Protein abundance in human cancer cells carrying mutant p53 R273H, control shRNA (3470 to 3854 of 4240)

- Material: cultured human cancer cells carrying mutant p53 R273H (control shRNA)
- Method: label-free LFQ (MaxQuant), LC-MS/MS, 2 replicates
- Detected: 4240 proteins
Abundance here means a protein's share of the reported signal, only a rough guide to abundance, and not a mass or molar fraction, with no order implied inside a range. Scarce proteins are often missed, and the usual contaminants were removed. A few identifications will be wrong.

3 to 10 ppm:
Symbol	Protein
AAR2	Protein AAR2 homolog
ABCA2	ATP-binding cassette sub-family A member 2
ABCB10	ATP-binding cassette sub-family B member 10, mitochondrial
ABRAXAS2	BRISC complex subunit Abraxas 2
ACAD10	Acyl-CoA dehydrogenase family member 10
ACAD11	Acyl-CoA dehydrogenase family member 11
ACOT8	Acyl-coenzyme A thioesterase 8
ACOX3	Peroxisomal acyl-coenzyme A oxidase 3
ACSF3	Malonate--CoA ligase ACSF3, mitochondrial
ACTR8	Actin-related protein 8
ADA	Adenosine deaminase
ADAM17	Disintegrin and metalloproteinase domain-containing protein 17
ADGRG2	Adhesion G-protein coupled receptor G2
ADGRG6	Adhesion G-protein coupled receptor G6
AGPAT1	1-acyl-sn-glycerol-3-phosphate acyltransferase alpha
ALG6	Dolichyl pyrophosphate Man9GlcNAc2 alpha-1,3-glucosyltransferase
ANAPC1	Anaphase-promoting complex subunit 1
ANKFY1	Rabankyrin-5
ANO10	Anoctamin-10
AP1S1	AP-1 complex subunit sigma-1A
AP1S3	AP-1 complex subunit sigma-3
APTX	Aprataxin
ARFGAP2	ADP-ribosylation factor GTPase-activating protein 2
ARFGEF2	Brefeldin A-inhibited guanine nucleotide-exchange protein 2
ARFRP1	ADP-ribosylation factor-related protein 1
ARHGAP17	Rho GTPase-activating protein 17
ARID2	AT-rich interactive domain-containing protein 2
ARIH1	E3 ubiquitin-protein ligase ARIH1
ARSA	Arylsulfatase A
ATG4B	Cysteine protease ATG4B
ATP6V0A2	V-type proton ATPase 116 kDa subunit a 2
ATP6V1D	V-type proton ATPase subunit D
ATR	Serine/threonine-protein kinase ATR
ATXN10	Ataxin-10
B4GAT1	Beta-1,4-glucuronyltransferase 1
BABAM2	BRISC and BRCA1-A complex member 2
BAK1	Bcl-2 homologous antagonist/killer
BCAR1	Breast cancer anti-estrogen resistance protein 1
BCL10	B-cell lymphoma/leukemia 10
BCL2L1	Bcl-2-like protein 1
BCL9L	B-cell CLL/lymphoma 9-like protein
BDH1	D-beta-hydroxybutyrate dehydrogenase, mitochondrial
BIRC5	Baculoviral IAP repeat-containing protein 5
BNIP1	Vesicle transport protein SEC20
BRCC3	Lys-63-specific deubiquitinase BRCC36
BRD8	Bromodomain-containing protein 8
BUD23	18S rRNA (guanine-N(7))-methyltransferase
C11orf54	Ester hydrolase C11orf54
C19orf25	UPF0449 protein C19orf25
C1D	Nuclear nucleic acid-binding protein C1D
CAP2	Adenylyl cyclase-associated protein 2
CARS2	Probable cysteine--tRNA ligase, mitochondrial
CBFB	Core-binding factor subunit beta
CBL	E3 ubiquitin-protein ligase CBL
CBLL1	E3 ubiquitin-protein ligase Hakai
CBX8	Chromobox protein homolog 8
CCDC22	Coiled-coil domain-containing protein 22
CD320	CD320 antigen
CDC26	Anaphase-promoting complex subunit CDC26
CDCA5	Sororin
CDIPT	CDP-diacylglycerol--inositol 3-phosphatidyltransferase
CDK6	Cyclin-dependent kinase 6
CEP55	Centrosomal protein of 55 kDa
CERS6	Ceramide synthase 6
CHCHD1	Small ribosomal subunit protein mS37
CHMP2B	Charged multivesicular body protein 2b
CHRAC1	Chromatin accessibility complex protein 1
CIB1	Calcium and integrin-binding protein 1
CKS2	Cyclin-dependent kinases regulatory subunit 2
CLK3	Dual specificity protein kinase CLK3
CLP1	Polyribonucleotide 5'-hydroxyl-kinase Clp1
COMMD3	COMM domain-containing protein 3
COMMD4	COMM domain-containing protein 4
COMMD6	COMM domain-containing protein 6
COPS7B	COP9 signalosome complex subunit 7b
COX11	Cytochrome c oxidase assembly protein COX11, mitochondrial
CPNE2	Copine-2
CPNE8/CPNE9/CPNE5	Copine-8
CSNK1D/CSNK1E	Casein kinase I isoform delta
CTSV	Cathepsin L2
CUSTOS	Protein CUSTOS
CYP1B1	Cytochrome P450 1B1
CYP2S1	Cytochrome P450 2S1
DAG1	Dystroglycan 1
DAPK3	Death-associated protein kinase 3
DAXX	Death domain-associated protein 6
DBT	Lipoamide acyltransferase component of branched-chain alpha-keto acid dehydrogenase complex, mitochondrial
DCTD	Deoxycytidylate deaminase
DDX28	Probable ATP-dependent RNA helicase DDX28
DDX43	Probable ATP-dependent RNA helicase DDX43
DERL2	Derlin-2
DHRS7	Dehydrogenase/reductase SDR family member 7
DIP2B	Disco-interacting protein 2 homolog B
DKK1	Dickkopf-related protein 1
DMAC2	Distal membrane-arm assembly complex protein 2
DNAAF10	Dynein axonemal assembly factor 10
DNAJC17	DnaJ homolog subfamily C member 17
DNAJC19	Mitochondrial import inner membrane translocase subunit TIM14
DPP9	Dipeptidyl peptidase 9
EDC3	Enhancer of mRNA-decapping protein 3
EDEM3	ER degradation-enhancing alpha-mannosidase-like protein 3
EEFSEC	Selenocysteine-specific elongation factor
EHHADH	Peroxisomal bifunctional enzyme
EI24	Etoposide-induced protein 2.4 homolog
EMC9	ER membrane protein complex subunit 9
ENPP1	Ectonucleotide pyrophosphatase/phosphodiesterase family member 1
ENTPD8	Ectonucleoside triphosphate diphosphohydrolase 8
EPS8L2	Epidermal growth factor receptor kinase substrate 8-like protein 2
ERBIN	Erbin
ERCC6L	DNA excision repair protein ERCC-6-like
ERVK3-1	Endogenous retrovirus group K3 member 1
ETHE1	Persulfide dioxygenase ETHE1, mitochondrial
EXOC1	Exocyst complex component 1
EXOC7	Exocyst complex component 7
FADD	FAS-associated death domain protein
FAHD2A/FAHD2B	Oxaloacetate tautomerase FAHD2A, mitochondrial
FAM114A1	Protein NOXP20
FAM114A2	Protein FAM114A2
FAM234A	Protein FAM234A
FASTKD1	FAST kinase domain-containing protein 1, mitochondrial
FBXW11/BTRC	F-box/WD repeat-containing protein 11
FRG1	Protein FRG1
FUT8	Alpha-(1,6)-fucosyltransferase
GALK1	Galactokinase
GATD1	Glutamine amidotransferase-like class 1 domain-containing protein 1
GCSH	Glycine cleavage system H protein, mitochondrial
GFER	FAD-linked sulfhydryl oxidase ALR
GFM2	Ribosome-releasing factor 2, mitochondrial
GHDC	GH3 domain-containing protein
GINS4	DNA replication complex GINS protein SLD5
GMPPA	Mannose-1-phosphate guanylyltransferase regulatory subunit alpha
GMPR2	GMP reductase 2
GNAO1	Guanine nucleotide-binding protein G(o) subunit alpha
GON7	EKC/KEOPS complex subunit GON7
GPATCH1	G patch domain-containing protein 1
GPATCH8	G patch domain-containing protein 8
GPC1	Glypican-1
GPR89B/GPR89A	Golgi pH regulator B
GPX7	Glutathione peroxidase 7
GSPT2	Eukaryotic peptide chain release factor GTP-binding subunit ERF3B
GTF2E2	Transcription initiation factor IIE subunit beta
GTF2H3	General transcription factor IIH subunit 3
HDHD3	Haloacid dehalogenase-like hydrolase domain-containing protein 3
HGH1	Protein HGH1 homolog
HIRIP3	HIRA-interacting protein 3
HMBS	Porphobilinogen deaminase
HPSE	Heparanase
HS1BP3	HCLS1-binding protein 3
HSDL1	Inactive hydroxysteroid dehydrogenase-like protein 1
HSPA14	Heat shock 70 kDa protein 14
IAH1	Isoamyl acetate-hydrolyzing esterase 1 homolog
ICMT	Protein-S-isoprenylcysteine O-methyltransferase
IFT25	Intraflagellar transport protein 25 homolog
IGF1R	Insulin-like growth factor 1 receptor
IL13RA1	Interleukin-13 receptor subunit alpha-1
INTS2	Integrator complex subunit 2
INTS4	Integrator complex subunit 4
INTS7	Integrator complex subunit 7
IPO11	Importin-11
ISG15	Ubiquitin-like protein ISG15
ITPR2	Inositol 1,4,5-trisphosphate-gated calcium channel ITPR2
JAM3	Junctional adhesion molecule C
KAT7	Histone acetyltransferase KAT7
KCMF1	E3 ubiquitin-protein ligase KCMF1
KCNMA1	Calcium-activated potassium channel subunit alpha-1
KLHL7	Kelch-like protein 7
KYAT3	Kynurenine--oxoglutarate transaminase 3
LAMA5	Laminin subunit alpha-5
LAMTOR4	Ragulator complex protein LAMTOR4
LENG8	Leukocyte receptor cluster member 8
LETMD1	LETM1 domain-containing protein 1
LOXL2	Lysyl oxidase homolog 2
LPCAT3	Lysophospholipid acyltransferase 5
LRRC1	Leucine-rich repeat-containing protein 1
LTBP2	Latent-transforming growth factor beta-binding protein 2
LTV1	Protein LTV1 homolog
MAD2L1	Mitotic spindle assembly checkpoint protein MAD2A
MALSU1	Mitochondrial assembly of ribosomal large subunit protein 1
MAP1S	Microtubule-associated protein 1S
MAP7D1	MAP7 domain-containing protein 1
MBD1	Methyl-CpG-binding domain protein 1
MBD2	Methyl-CpG-binding domain protein 2
MEAK7	MTOR-associated protein MEAK7
MED10	Mediator of RNA polymerase II transcription subunit 10
MED20	Mediator of RNA polymerase II transcription subunit 20
METTL15	12S rRNA N(4)-cytidine methyltransferase METTL15
MGAT2	Alpha-1,6-mannosyl-glycoprotein 2-beta-N-acetylglucosaminyltransferase
MICAL1	[F-actin]-monooxygenase MICAL1
MICU1	Calcium uptake protein 1, mitochondrial
MMTAG2	Multiple myeloma tumor-associated protein 2
MPHOSPH8	M-phase phosphoprotein 8
MPRIP	Myosin phosphatase Rho-interacting protein
MPST	3-mercaptopyruvate sulfurtransferase
MPV17	Mitochondrial inner membrane protein Mpv17
MRPL52	Large ribosomal subunit protein mL52
MSI2	RNA-binding protein Musashi homolog 2
MT-ND4	NADH-ubiquinone oxidoreductase chain 4
MT-ND5	NADH-ubiquinone oxidoreductase chain 5
MTFR1	Mitochondrial fission regulator 1
MTO1	5-taurinomethyluridine-[tRNA] synthase subunit MTO1, mitochondrial
MTX3	Metaxin-3
NAF1	H/ACA ribonucleoprotein complex non-core subunit NAF1
NCAPG2	Condensin-2 complex subunit G2
NCAPH2	Condensin-2 complex subunit H2
NCDN	Neurochondrin
NDRG3	Protein NDRG3
NECAP2	Adaptin ear-binding coat-associated protein 2
NFKB2	Nuclear factor NF-kappa-B p100 subunit
NGRN	Neugrin
NLRX1	NLR family member X1
NOA1	Nitric oxide-associated protein 1
NOB1	RNA-binding protein NOB1
NOL8	Nucleolar protein 8
NSMCE1	Non-structural maintenance of chromosomes element 1 homolog
NSMCE2	E3 SUMO-protein ligase NSE2
NT5C	5'(3')-deoxyribonucleotidase, cytosolic type
NT5C3A	Cytosolic 5'-nucleotidase 3A
NTMT1	N-terminal Xaa-Pro-Lys N-methyltransferase 1
NUBP1	Cytosolic Fe-S cluster assembly factor NUBP1
NUDT4B/NUDT11/NUDT10/…	Diphosphoinositol polyphosphate phosphohydrolase NUDT4B
NVL	Nuclear valosin-containing protein-like
ODF2	Outer dense fiber protein 2
OGFOD3	2-oxoglutarate and iron-dependent oxygenase domain-containing protein 3
ORC1	Origin recognition complex subunit 1
ORMDL2/ORMDL1/ORMDL3	ORM1-like protein 2
PAK1	Serine/threonine-protein kinase PAK 1
PAWR	PRKC apoptosis WT1 regulator protein
PAXIP1	PAX-interacting protein 1
PCIF1	mRNA (2'-O-methyladenosine-N(6)-)-methyltransferase
PDCD2	Programmed cell death protein 2
PDF	Peptide deformylase, mitochondrial
PDRG1	p53 and DNA damage-regulated protein 1
PIH1D1	PIH1 domain-containing protein 1
PIP4P1	Type 1 phosphatidylinositol 4,5-bisphosphate 4-phosphatase
PKMYT1	Membrane-associated tyrosine- and threonine-specific cdc2-inhibitory kinase
PLGRKT	Plasminogen receptor (KT)
PLPBP	Pyridoxal phosphate homeostasis protein
PMVK	Phosphomevalonate kinase
PNKP	Bifunctional polynucleotide phosphatase/kinase
POLE4	DNA polymerase epsilon subunit 4
POLR3F	DNA-directed RNA polymerase III subunit RPC6
POP7	Ribonuclease P protein subunit p20
PPCS	Phosphopantothenate--cysteine ligase
PPIL3	Peptidyl-prolyl cis-trans isomerase-like 3
PPM1F	Protein phosphatase 1F
PPP1R13L	RelA-associated inhibitor
PREPL	Prolyl endopeptidase-like
PRMT3	Protein arginine N-methyltransferase 3
PRPF38B	Pre-mRNA-splicing factor 38B
PRPSAP2	Phosphoribosyl pyrophosphate synthase-associated protein 2
PSMB8	Proteasome subunit beta type-8
PSME3IP1	PSME3-interacting protein
PTBP3	Polypyrimidine tract-binding protein 3
PTK2	Focal adhesion kinase 1
PTPRJ	Receptor-type tyrosine-protein phosphatase eta
PUSL1	tRNA pseudouridine synthase-like 1
PYCR3	Pyrroline-5-carboxylate reductase 3
Q6ZSR9	Uncharacterized protein FLJ45252
QNG1	Queuosine 5'-phosphate N-glycosylase/hydrolase
RAB12	Ras-related protein Rab-12
RAB22A	Ras-related protein Rab-22A
RAB4A	Ras-related protein Rab-4A
RAB6B	Ras-related protein Rab-6B
RABAC1	Prenylated Rab acceptor protein 1
RABEP2	Rab GTPase-binding effector protein 2
RABGGTB	Geranylgeranyl transferase type-2 subunit beta
RAMACL/RAMAC	RNA guanine-N7 methyltransferase-activating subunit-like protein
RAP1GDS1	Rap1 GTPase-GDP dissociation stimulator 1
REPIN1	DNA-binding protein REPIN1
RETREG3	Reticulophagy regulator 3
RFX1	MHC class II regulatory factor RFX1
RGS20	Regulator of G-protein signaling 20
RHOT1	Mitochondrial Rho GTPase 1
RIOX1	Ribosomal oxygenase 1
RNASEH2A	Ribonuclease H2 subunit A
RNASEH2B	Ribonuclease H2 subunit B
RNASEH2C	Ribonuclease H2 subunit C
RNF126	E3 ubiquitin-protein ligase RNF126
RNF7	RING-box protein 2
RPE	Ribulose-phosphate 3-epimerase
RPTOR	Regulatory-associated protein of mTOR
RPUSD4	Pseudouridylate synthase RPUSD4, mitochondrial
RSRC2	Arginine/serine-rich coiled-coil protein 2
RSU1	Ras suppressor protein 1
S100A16	Protein S100-A16
SCARB1	Scavenger receptor class B member 1
SCFD2	Sec1 family domain-containing protein 2
SEC22A	Vesicle-trafficking protein SEC22a
SEPTIN8	Septin-8
SFXN4	Sideroflexin-4
SH3GL1	Endophilin-A2
SIL1	Nucleotide exchange factor SIL1
SIRT2	NAD-dependent protein deacetylase sirtuin-2
SKIC2	Superkiller complex protein 2
SLC12A2	Solute carrier family 12 member 2
SLC30A5	Proton-coupled zinc antiporter SLC30A5
SLC33A1	Acetyl-coenzyme A transporter 1
SLC35E1	Solute carrier family 35 member E1
SLC38A10	Solute carrier family 38 member 10
SLC44A1	Choline transporter-like protein 1
SLC9A7	Sodium/hydrogen exchanger 7
SLU7	Pre-mRNA-splicing factor SLU7
SMAP1	Stromal membrane-associated protein 1
SNIP1	Smad nuclear-interacting protein 1
SOX9	Transcription factor SOX-9
SP1	Transcription factor Sp1
SPART	Spartin
SPECC1L	Cytospin-A
SRA1	Steroid receptor RNA activator 1
STAM	Signal transducing adapter molecule 1
STBD1	Starch-binding domain-containing protein 1
STEEP1	STING ER exit protein
STK24	Serine/threonine-protein kinase 24
STX10	Syntaxin-10
SUGP1	SURP and G-patch domain-containing protein 1
SURF2	Surfeit locus protein 2
SUSD5	Sushi domain-containing protein 5
SYAP1	Synapse-associated protein 1
SYF2	Pre-mRNA-splicing factor SYF2
TAF4	Transcription initiation factor TFIID subunit 4
TAF6	Transcription initiation factor TFIID subunit 6
TARS2	Threonine--tRNA ligase, mitochondrial
TBC1D10A	TBC1 domain family member 10A
TBP	TATA-box-binding protein
TCEAL1	Transcription elongation factor A protein-like 1
TCEAL3/TCEAL6/TCEAL5	Transcription elongation factor A protein-like 3
TGM2	Protein-glutamine gamma-glutamyltransferase 2
THEM4	Acyl-coenzyme A thioesterase THEM4
THG1L	Probable tRNA(His) guanylyltransferase
TIA1	Cytotoxic granule associated RNA binding protein TIA1
TIMM17B	Mitochondrial import inner membrane translocase subunit Tim17-B
TIMM22	Mitochondrial import inner membrane translocase subunit Tim22
TJAP1	Tight junction-associated protein 1
TLK1	Serine/threonine-protein kinase tousled-like 1
TLK2	Serine/threonine-protein kinase tousled-like 2
TMEM120B	Transmembrane protein 120B
TMEM14C	Transmembrane protein 14C
TMEM209	Transmembrane protein 209
TMEM222	Transmembrane protein 222
TMEM263	Transmembrane protein 263
TMEM9B	Transmembrane protein 9B
TOM1L1	TOM1-like protein 1
TONSL	Tonsoku-like protein
TPCN1	Two pore channel protein 1
TRIAP1	TP53-regulated inhibitor of apoptosis 1
TRIM47	E3 ubiquitin-protein ligase TRIM47
TRIM56	E3 ubiquitin-protein ligase TRIM56
TRIM59	Tripartite motif-containing protein 59
TRIP13	Pachytene checkpoint protein 2 homolog
TRMT2A	tRNA (uracil-5-)-methyltransferase homolog A
TRMT5	tRNA (guanine(37)-N(1))-methyltransferase
TRPV2	Transient receptor potential cation channel subfamily V member 2
TRUB2	Pseudouridylate synthase TRUB2, mitochondrial
TSC22D2/TSC22D1	TSC22 domain family protein 2
TSG101	Tumor susceptibility gene 101 protein
TTC19	Tetratricopeptide repeat protein 19, mitochondrial
TTC4	Tetratricopeptide repeat protein 4
TXNDC15	Thioredoxin domain-containing protein 15
UBAC2	Ubiquitin-associated domain-containing protein 2
UBE3C	Ubiquitin-protein ligase E3C
UBQLN2	Ubiquilin-2
UQCC6	Ubiquinol-cytochrome c reductase complex assembly factor 6
USP28	Ubiquitin carboxyl-terminal hydrolase 28
USP33	Ubiquitin carboxyl-terminal hydrolase 33
USP36	Ubiquitin carboxyl-terminal hydrolase 36
UTP23	rRNA-processing protein UTP23 homolog
VMA22	Vacuolar ATPase assembly protein VMA22
VPS18	Vacuolar protein sorting-associated protein 18 homolog
VPS35L	VPS35 endosomal protein-sorting factor-like
VPS45	Vacuolar protein sorting-associated protein 45
VRK2	Serine/threonine-protein kinase VRK2
WASF2	Actin-binding protein WASF2
WBP2	WW domain-binding protein 2
WBP4	WW domain-binding protein 4
WDR45B	WD repeat domain phosphoinositide-interacting protein 3
WDR70	WD repeat-containing protein 70
WDR76	WD repeat-containing protein 76
WIZ	Protein Wiz
YIF1A	Protein YIF1A
YPEL5	Protein yippee-like 5
ZDHHC13	Palmitoyltransferase ZDHHC13
ZDHHC4	Palmitoyltransferase ZDHHC4
ZNF148	Zinc finger protein 148
ZNF281	Zinc finger protein 281
ZNF830	Zinc finger protein 830